INPPL1 – Phosphatidylinositol 3,4,5-trisphosphate 5-phosphatase 2, Sus scrofa [D7PF45]

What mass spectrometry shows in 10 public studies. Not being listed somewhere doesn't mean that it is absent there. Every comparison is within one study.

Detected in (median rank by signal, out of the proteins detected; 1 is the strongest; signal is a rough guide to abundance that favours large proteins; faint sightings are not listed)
left atrium: no. 1200 of 5200 (1 study)
right atrium: no. 1300 of 5200 (1 study)
left ventricle: no. 1300 of 5000 (1 study)
right ventricle: no. 1400 of 5000 (1 study)
heart: no. 1200 of 2400 (1 study)
skeletal muscle: no. 1700 of 3000 (1 study)
longissimus dorsi muscle: no. 2400 of 5100 (1 study)
granulosa cells: no. 2300 of 4300 (1 study)
lung: no. 3100 of 6100 (1 study)
pancreas: no. 3300 of 6900 (1 study)
pancreatic ductal organoids: no. 3700 of 8300 (1 study)
anterior pituitary cells: no. 3500 of 6400 (1 study)

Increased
6 months vs 0 months old, large-body Lijiang pigs, in longissimus dorsi muscle of large-body Lijiang pigs: 2.3× (n=3)
6 months vs 0 months old, small-body Lijiang pigs, in longissimus dorsi muscle of small-body Lijiang pigs: 3× (n=3)
differentiated vs proliferating, DMD, in satellite cells isolated from skeletal muscle of 3-day-old pigs and expanded in culture: 3.3× (n=4)